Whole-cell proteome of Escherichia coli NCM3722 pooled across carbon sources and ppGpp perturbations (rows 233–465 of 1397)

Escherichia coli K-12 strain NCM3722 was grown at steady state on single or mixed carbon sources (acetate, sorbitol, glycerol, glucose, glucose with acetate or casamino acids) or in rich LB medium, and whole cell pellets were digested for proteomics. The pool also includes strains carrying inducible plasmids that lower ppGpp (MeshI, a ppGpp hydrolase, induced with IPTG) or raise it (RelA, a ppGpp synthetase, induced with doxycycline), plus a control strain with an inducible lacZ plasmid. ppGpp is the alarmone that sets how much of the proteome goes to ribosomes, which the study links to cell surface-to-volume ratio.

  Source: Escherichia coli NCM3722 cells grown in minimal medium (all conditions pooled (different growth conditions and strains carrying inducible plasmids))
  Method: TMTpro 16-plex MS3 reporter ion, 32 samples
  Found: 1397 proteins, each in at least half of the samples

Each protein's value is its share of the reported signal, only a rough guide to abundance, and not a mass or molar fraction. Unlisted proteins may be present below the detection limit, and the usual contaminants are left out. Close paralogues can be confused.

233. pheT – Phenylalanine--tRNA ligase beta subunit [P07395]	0.097%
234. fabG – 3-oxoacyl-[acyl-carrier-protein] reductase FabG [P0AEK2]	0.097%
235. accD – Acetyl-coenzyme A carboxylase carboxyl transferase subunit beta [P0A9Q5]	0.096%
236. rpoD – RNA polymerase sigma factor RpoD [P00579]	0.096%
237. pheS – Phenylalanine--tRNA ligase alpha subunit [P08312]	0.095%
238. thrA – Bifunctional aspartokinase/homoserine dehydrogenase 1 [P00561]	0.095%
239. maoP – Macrodomain Ori protein [P0ADN2]	0.094%
240. grxC – Glutaredoxin 3 [P0AC62]	0.093%
241. pntB – NAD(P) transhydrogenase subunit beta [P0AB67]	0.093%
242. gmhA – Phosphoheptose isomerase [P63224]	0.093%
243. trpS – Tryptophan--tRNA ligase [P00954]	0.092%
244. dsbA – Thiol:disulfide interchange protein DsbA [P0AEG4]	0.092%
245. ychF – Ribosome-binding ATPase YchF [P0ABU2]	0.092%
246. thiC – Phosphomethylpyrimidine synthase [P30136]	0.091%
247. hflC – Modulator of FtsH protease HflC [P0ABC3]	0.091%
248. aroG – Phospho-2-dehydro-3-deoxyheptonate aldolase, Phe-sensitive [P0AB91]	0.091%
249. grcA – Autonomous glycyl radical cofactor [P68066]	0.09%
250. potD – Spermidine/putrescine-binding periplasmic protein [P0AFK9]	0.089%
251. argD – Acetylornithine/succinyldiaminopimelate aminotransferase [P18335]	0.089%
252. surA – Chaperone SurA [P0ABZ6]	0.089%
253. bipA – Large ribosomal subunit assembly factor BipA [P0DTT0]	0.087%
254. dapB – 4-hydroxy-tetrahydrodipicolinate reductase [P04036]	0.087%
255. ppsA – Phosphoenolpyruvate synthase [P23538]	0.086%
256. infB – Translation initiation factor IF-2 [P0A705]	0.086%
257. pta – Phosphate acetyltransferase [P0A9M8]	0.085%
258. katG – Catalase-peroxidase [P13029]	0.085%
259. rpoZ – DNA-directed RNA polymerase subunit omega [P0A800]	0.085%
260. cysD – Sulfate adenylyltransferase subunit 2 [P21156]	0.084%
261. pliG – Inhibitor of g-type lysozyme [P76002]	0.084%
262. hisF – Imidazole glycerol phosphate synthase subunit HisF [P60664]	0.082%
263. folE – GTP cyclohydrolase 1 [P0A6T5]	0.081%
264. asd – Aspartate-semialdehyde dehydrogenase [P0A9Q9]	0.081%
265. manX – PTS system mannose-specific EIIAB component [P69797]	0.081%
266. ahpF – Alkyl hydroperoxide reductase subunit F [P35340]	0.08%
267. hisA – 1-(5-phosphoribosyl)-5-[(5-phosphoribosylamino)methylideneamino] imidazole-4-carboxamide isomerase [P10371]	0.079%
268. trpB – Tryptophan synthase beta chain [P0A879]	0.079%
269. rplU – Large ribosomal subunit protein bL21 [P0AG48]	0.078%
270. hisB – Histidine biosynthesis bifunctional protein HisB [P06987]	0.078%
271. ffh – Signal recognition particle protein [P0AGD7]	0.077%
272. gyrB – DNA gyrase subunit B [P0AES6]	0.076%
273. ppiB – Peptidyl-prolyl cis-trans isomerase B [P23869]	0.075%
274. hldD – ADP-L-glycero-D-manno-heptose-6-epimerase [P67910]	0.075%
275. iscU – Iron-sulfur cluster assembly scaffold protein IscU [P0ACD4]	0.075%
276. rne – Ribonuclease E [P21513]	0.075%
277. tmaR – Pole-localizer protein TmaR [P0A8M6]	0.075%
278. sodB – Superoxide dismutase [Fe] [P0AGD3]	0.074%
279. yajQ – Nucleotide-binding protein YajQ [P0A8E7]	0.073%
280. nadE – NH(3)-dependent NAD(+) synthetase [P18843]	0.073%
281. gpmI – 2,3-bisphosphoglycerate-independent phosphoglycerate mutase [P37689]	0.072%
282. pfkA – ATP-dependent 6-phosphofructokinase isozyme 1 [P0A796]	0.071%
283. greA – Transcription elongation factor GreA [P0A6W5]	0.071%
284. cyoA – Cytochrome bo(3) ubiquinol oxidase subunit 2 [P0ABJ1]	0.07%
285. recA – Protein RecA [P0A7G6]	0.07%
286. nfuA – Fe/S biogenesis protein NfuA [P63020]	0.069%
287. pgm – Phosphoglucomutase [P36938]	0.069%
288. accC – Biotin carboxylase [P24182]	0.069%
289. tyrB – Aromatic-amino-acid aminotransferase [P04693]	0.068%
290. cysJ – Sulfite reductase [NADPH] flavoprotein alpha-component [P38038]	0.068%
291. kdsA – 2-dehydro-3-deoxyphosphooctonate aldolase [P0A715]	0.068%
292. yajC – Sec translocon accessory complex subunit YajC [P0ADZ7]	0.067%
293. damX – Cell division protein DamX [P11557]	0.067%
294. grxD – Glutaredoxin 4 [P0AC69]	0.066%
295. rpsP – Small ribosomal subunit protein bS16 [P0A7T3]	0.066%
296. fabA – 3-hydroxydecanoyl-[acyl-carrier-protein] dehydratase [P0A6Q3]	0.066%
297. ispG – 4-hydroxy-3-methylbut-2-en-1-yl diphosphate synthase (flavodoxin) [P62620]	0.066%
298. yihD – Protein YihD [P0ADP9]	0.066%
299. cysN – Sulfate adenylyltransferase subunit 1 [P23845]	0.066%
300. ppiA – Peptidyl-prolyl cis-trans isomerase A [P0AFL3]	0.066%
301. gloA – Lactoylglutathione lyase [P0AC81]	0.065%
302. argT – Lysine/arginine/ornithine-binding periplasmic protein [P09551]	0.065%
303. argB – Acetylglutamate kinase [P0A6C8]	0.065%
304. hisC – Histidinol-phosphate aminotransferase [P06986]	0.065%
305. carA – Carbamoyl phosphate synthase small chain [P0A6F1]	0.064%
306. mreB – Cell shape-determining protein MreB [P0A9X4]	0.064%
307. hisS – Histidine--tRNA ligase [P60906]	0.064%
308. dcyD – D-cysteine desulfhydrase [P76316]	0.063%
309. ydfG – NADP-dependent 3-hydroxy acid dehydrogenase YdfG [P39831]	0.063%
310. rpmD – Large ribosomal subunit protein uL30 [P0AG51]	0.063%
311. ghrB – Glyoxylate/hydroxypyruvate reductase B [P37666]	0.062%
312. argH – Argininosuccinate lyase [P11447]	0.062%
313. trpC – Tryptophan biosynthesis protein TrpCF [P00909]	0.062%
314. osmE – Osmotically-inducible putative lipoprotein OsmE [P0ADB1]	0.061%
315. hfq – RNA-binding protein Hfq [P0A6X3]	0.061%
316. aceA – Isocitrate lyase [P0A9G6]	0.061%
317. rpsS – Small ribosomal subunit protein uS19 [P0A7U3]	0.061%
318. ybaB – Nucleoid-associated protein YbaB [P0A8B5]	0.061%
319. yfgM – Ancillary SecYEG translocon subunit [P76576]	0.061%
320. rpiA – Ribose-5-phosphate isomerase A [P0A7Z0]	0.06%
321. lysC – Lysine-sensitive aspartokinase 3 [P08660]	0.06%
322. secA – Protein translocase subunit SecA [P10408]	0.06%
323. slyB – Outer membrane lipoprotein SlyB [P0A905]	0.06%
324. panC – Pantothenate synthetase [P31663]	0.059%
325. dacA – D-alanyl-D-alanine carboxypeptidase DacA [P0AEB2]	0.059%
326. pepN – Aminopeptidase N [P04825]	0.058%
327. cysH – Phosphoadenosine 5'-phosphosulfate reductase [P17854]	0.058%
328. msrC – Free methionine-R-sulfoxide reductase [P76270]	0.057%
329. rhlB – ATP-dependent RNA helicase RhlB [P0A8J8]	0.057%
330. nusG – Transcription termination/antitermination protein NusG [P0AFG0]	0.056%
331. metF – 5,10-methylenetetrahydrofolate reductase [P0AEZ1]	0.055%
332. lptD – LPS-assembly protein LptD [P31554]	0.055%
333. guaA – GMP synthase [glutamine-hydrolyzing] [P04079]	0.055%
334. rpmF – Large ribosomal subunit protein bL32 [P0A7N4]	0.055%
335. atpH – ATP synthase subunit delta [P0ABA4]	0.055%
336. grxB – Glutaredoxin 2 [P0AC59]	0.054%
337. proV – Glycine betaine/proline betaine transport system ATP-binding protein ProV [P14175]	0.054%
338. nuoC – NADH-quinone oxidoreductase subunit C/D [P33599]	0.054%
339. sdhB – Succinate dehydrogenase iron-sulfur subunit [P07014]	0.053%
340. prs – Ribose-phosphate pyrophosphokinase [P0A717]	0.052%
341. purH – Bifunctional purine biosynthesis protein PurH [P15639]	0.052%
342. metH – Methionine synthase [P13009]	0.051%
343. ilvA – L-threonine dehydratase biosynthetic IlvA [P04968]	0.051%
344. hemL – Glutamate-1-semialdehyde 2,1-aminomutase [P23893]	0.051%
345. luxS – S-ribosylhomocysteine lyase [P45578]	0.051%
346. fklB – FKBP-type 22 kDa peptidyl-prolyl cis-trans isomerase [P0A9L3]	0.05%
347. mglB – D-galactose/methyl-galactoside binding periplasmic protein MglB [P0AEE5]	0.05%
348. yceI – Protein YceI [P0A8X2]	0.05%
349. tolB – Tol-Pal system protein TolB [P0A855]	0.049%
350. pspA – Phage shock protein A [P0AFM6]	0.049%
351. purM – Phosphoribosylformylglycinamidine cyclo-ligase [P08178]	0.049%
352. zapG – Z-ring associated protein G [P0ADW3]	0.049%
353. crp – DNA-binding transcriptional dual regulator CRP [P0ACJ8]	0.048%
354. mprA – Transcriptional repressor MprA [P0ACR9]	0.048%
355. cysS – Cysteine--tRNA ligase [P21888]	0.048%
356. eda – KHG/KDPG aldolase [P0A955]	0.048%
357. pckA – Phosphoenolpyruvate carboxykinase (ATP) [P22259]	0.048%
358. manZ – PTS system mannose-specific EIID component [P69805]	0.047%
359. glnS – Glutamine--tRNA ligase [P00962]	0.047%
360. asnB – Asparagine synthetase B [glutamine-hydrolyzing] [P22106]	0.047%
361. efeO – Iron uptake system component EfeO [P0AB24]	0.047%
362. crl – Sigma factor-binding protein Crl [P24251]	0.046%
363. proB – Glutamate 5-kinase [P0A7B5]	0.046%
364. accA – Acetyl-coenzyme A carboxylase carboxyl transferase subunit alpha [P0ABD5]	0.046%
365. hemX – Protein HemX [P09127]	0.045%
366. aroA – 3-phosphoshikimate 1-carboxyvinyltransferase [P0A6D3]	0.045%
367. hdhA – 7alpha-hydroxysteroid dehydrogenase [P0AET8]	0.045%
368. speA – Biosynthetic arginine decarboxylase [P21170]	0.045%
369. metN – Methionine import ATP-binding protein MetN [P30750]	0.045%
370. dnaJ – Chaperone protein DnaJ [P08622]	0.045%
371. nusB – Transcription antitermination protein NusB [P0A780]	0.044%
372. prfB – Peptide chain release factor RF2 [P07012]	0.044%
373. guaC – GMP reductase [P60560]	0.044%
374. glmS – Glutamine--fructose-6-phosphate aminotransferase [isomerizing] [P17169]	0.043%
375. cysA – Sulfate/thiosulfate import ATP-binding protein CysA [P16676]	0.043%
376. ydgA – Protein YdgA [P77804]	0.043%
377. yidC – Membrane protein insertase YidC [P25714]	0.043%
378. lysS – Lysine--tRNA ligase [P0A8N3]	0.043%
379. aroK – Shikimate kinase 1 [P0A6D7]	0.043%
380. argI/argF – Ornithine carbamoyltransferase subunit I [P04391]	0.042%
381. bamD – Outer membrane protein assembly factor BamD [P0AC02]	0.042%
382. dcrB – Inner membrane lipoprotein DcrB [P0AEE1]	0.042%
383. fhuA – Ferrichrome outer membrane transporter/phage receptor [P06971]	0.042%
384. sdhA – Succinate dehydrogenase flavoprotein subunit [P0AC41]	0.042%
385. hisH – Imidazole glycerol phosphate synthase subunit HisH [P60595]	0.042%
386. argS – Arginine--tRNA ligase [P11875]	0.041%
387. infA – Translation initiation factor IF-1 [P69222]	0.041%
388. trpE – Anthranilate synthase component 1 [P00895]	0.041%
389. fhuE – Hydroxamate siderophore receptor FhuE [P16869]	0.04%
390. fur – Ferric uptake regulation protein [P0A9A9]	0.04%
391. sspA – Stringent starvation protein A [P0ACA3]	0.039%
392. wzzB – Chain length determinant protein [P76372]	0.039%
393. ygfZ – tRNA-modifying protein YgfZ [P0ADE8]	0.039%
394. rraA – Regulator of ribonuclease activity A [P0A8R0]	0.039%
395. asnA – Aspartate--ammonia ligase [P00963]	0.038%
396. yaeH – UPF0325 protein YaeH [P62768]	0.038%
397. gltX – Glutamate--tRNA ligase [P04805]	0.038%
398. nuoG – NADH-quinone oxidoreductase subunit G [P33602]	0.038%
399. bamB – Outer membrane protein assembly factor BamB [P77774]	0.038%
400. talA – Transaldolase A [P0A867]	0.038%
401. kbp – Potassium binding protein Kbp [P0ADE6]	0.038%
402. erpA – Iron-sulfur cluster insertion protein ErpA [P0ACC3]	0.037%
403. mipA – MltA-interacting protein [P0A908]	0.037%
404. phoP – Transcriptional regulatory protein PhoP [P23836]	0.037%
405. clpX – ATP-dependent Clp protease ATP-binding subunit ClpX [P0A6H1]	0.036%
406. gcvH – Glycine cleavage system H protein [P0A6T9]	0.036%
407. yeeN – Probable transcriptional regulatory protein YeeN [P0A8A2]	0.036%
408. nfsB – Oxygen-insensitive NAD(P)H nitroreductase [P38489]	0.036%
409. yggX – Probable Fe(2+)-trafficking protein [P0A8P3]	0.036%
410. galU – UTP--glucose-1-phosphate uridylyltransferase [P0AEP3]	0.036%
411. osmC – Peroxiredoxin OsmC [P0C0L2]	0.036%
412. dcp – Dipeptidyl carboxypeptidase [P24171]	0.036%
413. hslV – ATP-dependent protease subunit HslV [P0A7B8]	0.035%
414. arcA – Aerobic respiration control protein ArcA [P0A9Q1]	0.035%
415. ybiT – Probable ATP-binding protein YbiT [P0A9U3]	0.035%
416. yeaD – Putative glucose-6-phosphate 1-epimerase [P39173]	0.035%
417. ybgI – GTP cyclohydrolase 1 type 2 homolog [P0AFP6]	0.035%
418. suhB – Nus factor SuhB [P0ADG4]	0.035%
419. tldD – Metalloprotease TldD [P0AGG8]	0.035%
420. pykA – Pyruvate kinase II [P21599]	0.035%
421. ybeZ – PhoH-like protein [P0A9K3]	0.035%
422. btuB – Vitamin B12 transporter BtuB [P06129]	0.034%
423. thiE – Thiamine-phosphate synthase [P30137]	0.034%
424. yfbU – UPF0304 protein YfbU [P0A8W8]	0.034%
425. proX – Glycine betaine/proline betaine-binding periplasmic protein [P0AFM2]	0.034%
426. minE – Cell division topological specificity factor [P0A734]	0.033%
427. rpe – Ribulose-phosphate 3-epimerase [P0AG07]	0.033%
428. fumA – Fumarate hydratase class I, aerobic [P0AC33]	0.033%
429. sufC – Probable ATP-dependent transporter SufC [P77499]	0.033%
430. tsr – Methyl-accepting chemotaxis protein I [P02942]	0.033%
431. atpC – ATP synthase epsilon chain [P0A6E6]	0.033%
432. deoB – Phosphopentomutase [P0A6K6]	0.032%
433. manA – Mannose-6-phosphate isomerase [P00946]	0.032%
434. rnb – Exoribonuclease 2 [P30850]	0.032%
435. gnsB – Protein GnsB [P77695]	0.032%
436. ftsY – Signal recognition particle receptor FtsY [P10121]	0.032%
437. pgl – 6-phosphogluconolactonase [P52697]	0.032%
438. gyrA – DNA gyrase subunit A [P0AES4]	0.031%
439. lptE – LPS-assembly lipoprotein LptE [P0ADC1]	0.031%
440. ribE – 6,7-dimethyl-8-ribityllumazine synthase [P61714]	0.031%
441. ihfB – Integration host factor subunit beta [P0A6Y1]	0.031%
442. thiF – Sulfur carrier protein ThiS adenylyltransferase [P30138]	0.031%
443. rbsA – Ribose import ATP-binding protein RbsA [P04983]	0.031%
444. wrbA – NAD(P)H dehydrogenase (quinone) [P0A8G6]	0.031%
445. trpGD – Bifunctional protein TrpGD [P00904]	0.031%
446. yajG – Uncharacterized lipoprotein YajG [P0ADA5]	0.031%
447. nuoF – NADH-quinone oxidoreductase subunit F [P31979]	0.031%
448. yibN – Uncharacterized protein YibN [P0AG27]	0.03%
449. nrdA – Ribonucleoside-diphosphate reductase 1 subunit alpha [P00452]	0.03%
450. slyA – Transcriptional regulator SlyA [P0A8W2]	0.03%
451. pstS – Phosphate-binding protein PstS [P0AG82]	0.03%
452. hldE – Bifunctional protein HldE [P76658]	0.03%
453. ydjA – Putative NAD(P)H nitroreductase YdjA [P0ACY1]	0.03%
454. nuoB – NADH-quinone oxidoreductase subunit B [P0AFC7]	0.029%
455. purT – Formate-dependent phosphoribosylglycinamide formyltransferase [P33221]	0.029%
456. thiH – 2-iminoacetate synthase [P30140]	0.029%
457. ribC – Riboflavin synthase [P0AFU8]	0.029%
458. cnoX – Chaperedoxin [P77395]	0.029%
459. frmA – S-(hydroxymethyl)glutathione dehydrogenase [P25437]	0.029%
460. ybeD – UPF0250 protein YbeD [P0A8J4]	0.029%
461. nrdB – Ribonucleoside-diphosphate reductase 1 subunit beta [P69924]	0.028%
462. ompR – DNA-binding dual transcriptional regulator OmpR [P0AA16]	0.028%
463. speB – Agmatinase [P60651]	0.028%
464. tsx – Nucleoside-specific channel-forming protein Tsx [P0A927]	0.028%
465. yqjD – Uncharacterized protein YqjD [P64581]	0.028%